**LOC100795636 (Pectinesterase), Glycine max**

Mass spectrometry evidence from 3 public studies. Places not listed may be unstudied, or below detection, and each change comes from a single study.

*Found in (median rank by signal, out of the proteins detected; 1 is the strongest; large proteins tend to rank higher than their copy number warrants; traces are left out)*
- tofu	rank 750 of 1300 (1 study)
- miso (microbial community with Glycine max)	rank 700 of 1200 (1 study)
- seed	rank 1500 of 3500 (1 study)
- alternative protein food	rank 3000 of 4300 (1 study)